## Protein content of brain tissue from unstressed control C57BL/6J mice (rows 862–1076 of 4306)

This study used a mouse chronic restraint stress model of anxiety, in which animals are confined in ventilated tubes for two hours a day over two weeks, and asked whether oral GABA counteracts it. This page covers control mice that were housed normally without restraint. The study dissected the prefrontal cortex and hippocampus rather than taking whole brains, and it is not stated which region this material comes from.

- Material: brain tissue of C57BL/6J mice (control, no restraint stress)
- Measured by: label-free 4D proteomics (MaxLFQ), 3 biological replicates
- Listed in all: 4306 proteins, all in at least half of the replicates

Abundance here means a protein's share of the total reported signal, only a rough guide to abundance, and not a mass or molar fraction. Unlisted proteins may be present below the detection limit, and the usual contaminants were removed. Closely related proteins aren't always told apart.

| rank | symbol | accession | description | amount (ppm) |
| --- | --- | --- | --- | --- |
| 862 | Cd82 | P40237 | CD82 antigen | 240 |
| 863 | Eif3a | P23116 | Eukaryotic translation initiation factor 3 subunit A | 240 |
| 864 | Eif4e | P63073 | Eukaryotic translation initiation factor 4E | 240 |
| 865 | Pclo | Q9QYX7 | Protein piccolo | 240 |
| 866 | Ass1 | P16460 | Argininosuccinate synthase | 240 |
| 867 | Rala | P63321 | Ras-related protein Ral-A | 240 |
| 868 | Psmd4 | O35226 | 26S proteasome non-ATPase regulatory subunit 4 | 240 |
| 869 | Coasy | Q9DBL7 | Bifunctional coenzyme A synthase | 240 |
| 870 | Sfxn1 | Q99JR1 | Sideroflexin-1 | 240 |
| 871 | Phactr1 | Q2M3X8 | Phosphatase and actin regulator 1 | 240 |
| 872 | Cyb5a | P56395 | Cytochrome b5 | 240 |
| 873 | Rapgef4 | Q9EQZ6 | Rap guanine nucleotide exchange factor 4 | 240 |
| 874 | Madd | Q80U28 | MAP kinase-activating death domain protein | 240 |
| 875 | Homer1 | Q9Z2Y3 | Homer protein homolog 1 | 240 |
| 876 | Cap2 | Q9CYT6 | Adenylyl cyclase-associated protein 2 | 240 |
| 877 | Gpd1l | Q3ULJ0 | Glycerol-3-phosphate dehydrogenase 1-like protein | 240 |
| 878 | Agk | Q9ESW4 | Acylglycerol kinase, mitochondrial | 240 |
| 879 | Gna11 | P21278 | Guanine nucleotide-binding protein subunit alpha-11 | 240 |
| 880 | Cpe | Q00493 | Carboxypeptidase E | 240 |
| 881 | Cacnb4 | Q8R0S4 | Voltage-dependent L-type calcium channel subunit beta-4 | 240 |
| 882 | Sec23a | Q01405 | Protein transport protein Sec23A | 240 |
| 883 | Mapre3 | Q6PER3 | Microtubule-associated protein RP/EB family member 3 | 240 |
| 884 | Maob | Q8BW75 | Amine oxidase [flavin-containing] B | 240 |
| 885 | Tmpo | Q61029 | Lamina-associated polypeptide 2, isoforms beta/delta/epsilon/gamma | 240 |
| 886 | Pgm1 | Q9D0F9 | Phosphoglucomutase-1 | 240 |
| 887 | Mtx1 | P47802 | Metaxin-1 | 240 |
| 888 | Ptpn11 | P35235 | Tyrosine-protein phosphatase non-receptor type 11 | 240 |
| 889 | Psmd8 | Q9CX56 | 26S proteasome non-ATPase regulatory subunit 8 | 240 |
| 890 | Hdhd2 | Q3UGR5 | Haloacid dehalogenase-like hydrolase domain-containing protein 2 | 240 |
| 891 | Psmb1 | O09061 | Proteasome subunit beta type-1 | 240 |
| 892 | Smap1 | Q91VZ6 | Stromal membrane-associated protein 1 | 240 |
| 893 | Kif5c | P28738 | Kinesin heavy chain isoform 5C | 240 |
| 894 | Pcca | Q91ZA3 | Propionyl-CoA carboxylase alpha chain, mitochondrial | 240 |
| 895 | Acsl6 | Q91WC3 | Long-chain-fatty-acid--CoA ligase 6 | 240 |
| 896 | Ndufa6 | Q9CQZ5 | NADH dehydrogenase [ubiquinone] 1 alpha subcomplex subunit 6 | 240 |
| 897 | Yars1 | Q91WQ3 | Tyrosine--tRNA ligase, cytoplasmic | 230 |
| 898 | Acsf2 | Q8VCW8 | Medium-chain acyl-CoA ligase ACSF2, mitochondrial | 230 |
| 899 | Csde1 | Q91W50 | Cold shock domain-containing protein E1 | 230 |
| 900 | Kars1 | Q99MN1 | Lysine--tRNA ligase | 230 |
| 901 | Slc8a1 | P70414 | Sodium/calcium exchanger 1 | 230 |
| 902 | Ndufa4 | Q62425 | Cytochrome c oxidase subunit NDUFA4 | 230 |
| 903 | Asap1 | Q9QWY8 | Arf-GAP with SH3 domain, ANK repeat and PH domain-containing protein 1 | 230 |
| 904 | Cryl1 | Q99KP3 | Lambda-crystallin homolog | 230 |
| 905 | Itsn1 | Q9Z0R4 | Intersectin-1 | 230 |
| 906 | Uncharacterized | Q8C3W1 | Uncharacterized protein C1orf198 homolog | 230 |
| 907 | Ezr | P26040 | Ezrin | 230 |
| 908 | Pmm1 | O35621 | Phosphomannomutase 1 | 230 |
| 909 | Dclk2 | Q6PGN3 | Serine/threonine-protein kinase DCLK2 | 230 |
| 910 | Cnot9 | Q9JKY0 | CCR4-NOT transcription complex subunit 9 | 230 |
| 911 | Ndrg4 | Q8BTG7 | Protein NDRG4 | 230 |
| 912 | Maoa | Q64133 | Amine oxidase [flavin-containing] A | 230 |
| 913 | Tars1 | Q9D0R2 | Threonine--tRNA ligase 1, cytoplasmic | 230 |
| 914 | Mapre2 | Q8R001 | Microtubule-associated protein RP/EB family member 2 | 230 |
| 915 | Oat | P29758 | Ornithine aminotransferase, mitochondrial | 230 |
| 916 | Psmf1 | Q8BHL8 | Proteasome inhibitor PI31 subunit | 230 |
| 917 | Map4 | P27546 | Microtubule-associated protein 4 | 230 |
| 918 | Vcan | Q62059 | Versican core protein | 230 |
| 919 | Adcy9 | P51830 | Adenylate cyclase type 9 | 230 |
| 920 | Ppp2r2a | Q6P1F6 | Serine/threonine-protein phosphatase 2A 55 kDa regulatory subunit B alpha isoform | 230 |
| 921 | Adam22 | Q9R1V6 | Disintegrin and metalloproteinase domain-containing protein 22 | 230 |
| 922 | Ndufa8 | Q9DCJ5 | NADH dehydrogenase [ubiquinone] 1 alpha subcomplex subunit 8 | 230 |
| 923 | Pgd | Q9DCD0 | 6-phosphogluconate dehydrogenase, decarboxylating | 230 |
| 924 | Acss1 | Q99NB1 | Acetyl-coenzyme A synthetase 2-like, mitochondrial | 230 |
| 925 | Myh9 | Q8VDD5 | Myosin-9 | 230 |
| 926 | Ddb1 | Q3U1J4 | DNA damage-binding protein 1 | 230 |
| 927 | Xpnpep1 | Q6P1B1 | Xaa-Pro aminopeptidase 1 | 230 |
| 928 | Ndufaf4 | Q9D1H6 | NADH dehydrogenase [ubiquinone] 1 alpha subcomplex assembly factor 4 | 230 |
| 929 | Ndrg1 | Q62433 | Protein NDRG1 | 230 |
| 930 | Prpsap2 | Q8R574 | Phosphoribosyl pyrophosphate synthase-associated protein 2 | 230 |
| 931 | Pde1b | Q01065 | Dual specificity calcium/calmodulin-dependent 3',5'-cyclic nucleotide phosphodiesterase 1B | 230 |
| 932 | Atp5pf | P97450 | ATP synthase peripheral stalk subunit F6, mitochondrial | 230 |
| 933 | Ckm | P07310 | Creatine kinase M-type | 230 |
| 934 | Septin6 | Q9R1T4 | Septin-6 | 230 |
| 935 | Dlg1 | Q811D0 | Disks large homolog 1 | 230 |
| 936 | Snph | Q80U23 | Syntaphilin | 230 |
| 937 | Cab39 | Q06138 | Calcium-binding protein 39 | 230 |
| 938 | Lmnb2 | P21619 | Lamin-B2 | 230 |
| 939 | Sugt1 | Q9CX34 | Protein SGT1 homolog | 230 |
| 940 | Pacs1 | Q8K212 | Phosphofurin acidic cluster sorting protein 1 | 230 |
| 941 | Slc24a2 | Q8BUN9 | Sodium/potassium/calcium exchanger 2 | 230 |
| 942 | Idh2 | P54071 | Isocitrate dehydrogenase [NADP], mitochondrial | 230 |
| 943 | Slc9a1 | Q61165 | Sodium/hydrogen exchanger 1 | 230 |
| 944 | Naa50 | Q6PGB6 | N-alpha-acetyltransferase 50 | 230 |
| 945 | Rack1 | P68040 | Small ribosomal subunit protein RACK1 | 230 |
| 946 | Flot1 | O08917 | Flotillin-1 | 230 |
| 947 | Pgrmc1 | O55022 | Membrane-associated progesterone receptor component 1 | 230 |
| 948 | Hdhd3 | Q9CYW4 | Haloacid dehalogenase-like hydrolase domain-containing protein 3 | 220 |
| 949 | Nfu1 | Q9QZ23 | NFU1 iron-sulfur cluster scaffold homolog, mitochondrial | 220 |
| 950 | Tubb6 | Q922F4 | Tubulin beta-6 chain | 220 |
| 951 | Tom1l2 | Q5SRX1 | TOM1-like protein 2 | 220 |
| 952 | Fh | P97807 | Fumarate hydratase, mitochondrial | 220 |
| 953 | Rab7a | P51150 | Ras-related protein Rab-7a | 220 |
| 954 | Cops6 | O88545 | COP9 signalosome complex subunit 6 | 220 |
| 955 | Ivd | Q9JHI5 | Isovaleryl-CoA dehydrogenase, mitochondrial | 220 |
| 956 | Dlat | Q8BMF4 | Dihydrolipoyllysine-residue acetyltransferase component of pyruvate dehydrogenase complex, mitochondrial | 220 |
| 957 | Rps6ka1 | P18653 | Ribosomal protein S6 kinase alpha-1 | 220 |
| 958 | Rnpep | Q8VCT3 | Aminopeptidase B | 220 |
| 959 | Ank3 | G5E8K5 | Ankyrin-3 | 220 |
| 960 | Auh | Q9JLZ3 | Methylglutaconyl-CoA hydratase, mitochondrial | 220 |
| 961 | Higd1a | Q9JLR9 | HIG1 domain family member 1A, mitochondrial | 220 |
| 962 | Strn3 | Q9ERG2 | Striatin-3 | 220 |
| 963 | Stub1 | Q9WUD1 | E3 ubiquitin-protein ligase CHIP | 220 |
| 964 | Grm3 | Q9QYS2 | Metabotropic glutamate receptor 3 | 220 |
| 965 | Exoc1 | Q8R3S6 | Exocyst complex component 1 | 220 |
| 966 | Cyb5r1 | Q9DB73 | NADH-cytochrome b5 reductase 1 | 220 |
| 967 | Rab11b/Rab11a | P46638 | Ras-related protein Rab-11B | 220 |
| 968 | Dnajc6 | Q80TZ3 | Auxilin | 220 |
| 969 | Brk1 | Q91VR8 | Protein BRICK1 | 220 |
| 970 | Eif5a | P63242 | Eukaryotic translation initiation factor 5A-1 | 220 |
| 971 | Ndufs7 | Q9DC70 | NADH dehydrogenase [ubiquinone] iron-sulfur protein 7, mitochondrial | 220 |
| 972 | Ermn | Q5EBJ4 | Ermin | 220 |
| 973 | C1qc | Q02105 | Complement C1q subcomponent subunit C | 220 |
| 974 | Sez6l2 | Q4V9Z5 | Seizure 6-like protein 2 | 220 |
| 975 | Pdcd6 | P12815 | Programmed cell death protein 6 | 220 |
| 976 | Pcsk1n | Q9QXV0 | ProSAAS | 220 |
| 977 | Vat1l | Q80TB8 | Synaptic vesicle membrane protein VAT-1 homolog-like | 220 |
| 978 | Dgkb | Q6NS52 | Diacylglycerol kinase beta | 220 |
| 979 | Nectin1 | Q9JKF6 | Nectin-1 | 220 |
| 980 | Rps27 | Q6ZWU9 | Small ribosomal subunit protein eS27 | 220 |
| 981 | Nono | Q99K48 | Non-POU domain-containing octamer-binding protein | 220 |
| 982 | Aco1 | P28271 | Cytoplasmic aconitate hydratase | 220 |
| 983 | Kpna3 | O35344 | Importin subunit alpha-4 | 220 |
| 984 | Camk2d | Q6PHZ2 | Calcium/calmodulin-dependent protein kinase type II subunit delta | 220 |
| 985 | Gspt1 | Q8R050 | Eukaryotic peptide chain release factor GTP-binding subunit ERF3A | 220 |
| 986 | Rbm8a | Q9CWZ3 | RNA-binding protein 8A | 220 |
| 987 | Ppm1a | P49443 | Protein phosphatase 1A | 220 |
| 988 | Pepd | Q11136 | Xaa-Pro dipeptidase | 220 |
| 989 | Uso1 | Q9Z1Z0 | General vesicular transport factor p115 | 220 |
| 990 | Septin9 | Q80UG5 | Septin-9 | 220 |
| 991 | Dnm3 | Q8BZ98 | Dynamin-3 | 220 |
| 992 | Nlgn3 | Q8BYM5 | Neuroligin-3 | 220 |
| 993 | Atp5mk | Q78IK2 | ATP synthase F(0) complex subunit k, mitochondrial | 220 |
| 994 | Camk1d | Q8BW96 | Calcium/calmodulin-dependent protein kinase type 1D | 220 |
| 995 | Tnks1bp1 | P58871 | 182 kDa tankyrase-1-binding protein | 220 |
| 996 | Kif1a | P33173 | Kinesin-like protein KIF1A | 220 |
| 997 | Alg2 | Q9DBE8 | Alpha-1,3/1,6-mannosyltransferase ALG2 | 220 |
| 998 | Pitpna | P53810 | Phosphatidylinositol transfer protein alpha isoform | 220 |
| 999 | Fkbp4 | P30416 | Peptidyl-prolyl cis-trans isomerase FKBP4 | 220 |
| 1000 | Cpsf6 | Q6NVF9 | Cleavage and polyadenylation specificity factor subunit 6 | 220 |
| 1001 | Ddx1 | Q91VR5 | ATP-dependent RNA helicase DDX1 | 220 |
| 1002 | Ilf3 | Q9Z1X4 | Interleukin enhancer-binding factor 3 | 220 |
| 1003 | Sf3b3 | Q921M3 | Splicing factor 3B subunit 3 | 220 |
| 1004 | Coro2b | Q8BH44 | Coronin-2B | 220 |
| 1005 | Ndufs5 | Q99LY9 | NADH dehydrogenase [ubiquinone] iron-sulfur protein 5 | 220 |
| 1006 | Ube2q1 | Q7TSS2 | Ubiquitin-conjugating enzyme E2 Q1 | 220 |
| 1007 | Lrrc7 | Q80TE7 | Leucine-rich repeat-containing protein 7 | 220 |
| 1008 | Czib | Q8BHG2 | CXXC motif containing zinc binding protein | 220 |
| 1009 | Dnaja2 | Q9QYJ0 | DnaJ homolog subfamily A member 2 | 220 |
| 1010 | Gart | Q64737 | Trifunctional purine biosynthetic protein adenosine-3 | 210 |
| 1011 | Psmd3 | P14685 | 26S proteasome non-ATPase regulatory subunit 3 | 210 |
| 1012 | Camkk2 | Q8C078 | Calcium/calmodulin-dependent protein kinase kinase 2 | 210 |
| 1013 | Ppm1f | Q8CGA0 | Protein phosphatase 1F | 210 |
| 1014 | Rpl18a | P62717 | Large ribosomal subunit protein eL20 | 210 |
| 1015 | Acat2 | Q8CAY6 | Acetyl-CoA acetyltransferase, cytosolic | 210 |
| 1016 | Mtch1 | Q791T5 | Mitochondrial carrier homolog 1 | 210 |
| 1017 | Acly | Q91V92 | ATP-citrate synthase | 210 |
| 1018 | Csnk2b | P67871 | Casein kinase II subunit beta | 210 |
| 1019 | Sord | Q64442 | Sorbitol dehydrogenase | 210 |
| 1020 | Strn | O55106 | Striatin | 210 |
| 1021 | Tecpr1 | Q80VP0 | Tectonin beta-propeller repeat-containing protein 1 | 210 |
| 1022 | Cul1 | Q9WTX6 | Cullin-1 | 210 |
| 1023 | Aars1 | Q8BGQ7 | Alanine--tRNA ligase, cytoplasmic | 210 |
| 1024 | Mapk10 | Q61831 | Mitogen-activated protein kinase 10 | 210 |
| 1025 | Coq5 | Q9CXI0 | 2-methoxy-6-polyprenyl-1,4-benzoquinol methylase, mitochondrial | 210 |
| 1026 | Asah1 | Q9WV54 | Acid ceramidase | 210 |
| 1027 | Psmd1 | Q3TXS7 | 26S proteasome non-ATPase regulatory subunit 1 | 210 |
| 1028 | Mras | O08989 | Ras-related protein M-Ras | 210 |
| 1029 | Tmx3 | Q8BXZ1 | Protein disulfide-isomerase TMX3 | 210 |
| 1030 | Mog | Q61885 | Myelin-oligodendrocyte glycoprotein | 210 |
| 1031 | Faah | O08914 | Fatty-acid amide hydrolase 1 | 210 |
| 1032 | Copa | Q8CIE6 | Coatomer subunit alpha | 210 |
| 1033 | Vps28 | Q9D1C8 | Vacuolar protein sorting-associated protein 28 homolog | 210 |
| 1034 | Ablim1 | Q8K4G5 | Actin-binding LIM protein 1 | 210 |
| 1035 | Clasp2 | Q8BRT1 | CLIP-associating protein 2 | 210 |
| 1036 | Rps21 | Q9CQR2 | Small ribosomal subunit protein eS21 | 210 |
| 1037 | Oplah | Q8K010 | 5-oxoprolinase | 210 |
| 1038 | Hspa4l | P48722 | Heat shock 70 kDa protein 4L | 210 |
| 1039 | Fam98b | Q80VD1 | Protein FAM98B | 210 |
| 1040 | Pdlim5 | Q8CI51 | PDZ and LIM domain protein 5 | 210 |
| 1041 | Dlgap4 | B1AZP2 | Disks large-associated protein 4 | 210 |
| 1042 | Ube2n | P61089 | Ubiquitin-conjugating enzyme E2 N | 210 |
| 1043 | C1qbp | O35658 | Complement component 1 Q subcomponent-binding protein, mitochondrial | 210 |
| 1044 | P4hb | P09103 | Protein disulfide-isomerase | 210 |
| 1045 | Pals2 | Q9JLB0 | Protein PALS2 | 210 |
| 1046 | Ccdc22 | Q9JIG7 | Coiled-coil domain-containing protein 22 | 210 |
| 1047 | Rps3 | P62908 | Small ribosomal subunit protein uS3 | 210 |
| 1048 | Ly6h | Q9WUC3 | Lymphocyte antigen 6H | 210 |
| 1049 | Mtor | Q9JLN9 | Serine/threonine-protein kinase mTOR | 210 |
| 1050 | Rpl9 | P51410 | Large ribosomal subunit protein uL6 | 210 |
| 1051 | Pdp1 | Q3UV70 | [Pyruvate dehydrogenase [acetyl-transferring]]-phosphatase 1, mitochondrial | 210 |
| 1052 | Hnrnpc | Q9Z204 | Heterogeneous nuclear ribonucleoproteins C1/C2 | 210 |
| 1053 | Nherf1 | P70441 | Na(+)/H(+) exchange regulatory cofactor NHE-RF1 | 210 |
| 1054 | Chl1 | P70232 | Neural cell adhesion molecule L1-like protein | 210 |
| 1055 | Acadvl | P50544 | Very long-chain specific acyl-CoA dehydrogenase, mitochondrial | 210 |
| 1056 | Pfas | Q5SUR0 | Phosphoribosylformylglycinamidine synthase | 200 |
| 1057 | Pitpnm2 | Q6ZPQ6 | Membrane-associated phosphatidylinositol transfer protein 2 | 200 |
| 1058 | Vapa | Q9WV55 | Vesicle-associated membrane protein-associated protein A | 200 |
| 1059 | Tcp1 | P11983 | T-complex protein 1 subunit alpha | 200 |
| 1060 | Nrxn3 | Q6P9K9 | Neurexin-3 | 200 |
| 1061 | Arhgap32 | Q811P8 | Rho GTPase-activating protein 32 | 200 |
| 1062 | Pmpca | Q9DC61 | Mitochondrial-processing peptidase subunit alpha | 200 |
| 1063 | Ttyh1 | Q9D3A9 | Protein tweety homolog 1 | 200 |
| 1064 | Tpt1 | P63028 | Translationally-controlled tumor protein | 200 |
| 1065 | Gabra5 | Q8BHJ7 | Gamma-aminobutyric acid receptor subunit alpha-5 | 200 |
| 1066 | Psmb6 | Q60692 | Proteasome subunit beta type-6 | 200 |
| 1067 | Hnrnph2 | P70333 | Heterogeneous nuclear ribonucleoprotein H2 | 200 |
| 1068 | Gmpr | Q9DCZ1 | GMP reductase 1 | 200 |
| 1069 | Arl8a | Q8VEH3 | ADP-ribosylation factor-like protein 8A | 200 |
| 1070 | Capn2 | O08529 | Calpain-2 catalytic subunit | 200 |
| 1071 | Cnksr2 | Q80YA9 | Connector enhancer of kinase suppressor of ras 2 | 200 |
| 1072 | Gbe1 | Q9D6Y9 | 1,4-alpha-glucan-branching enzyme | 200 |
| 1073 | Dock4 | P59764 | Dedicator of cytokinesis protein 4 | 200 |
| 1074 | Gabrg2 | P22723 | Gamma-aminobutyric acid receptor subunit gamma-2 | 200 |
| 1075 | Eif2s3x | Q9Z0N1 | Eukaryotic translation initiation factor 2 subunit 3, X-linked | 200 |
| 1076 | Tfrc | Q62351 | Transferrin receptor protein 1 | 200 |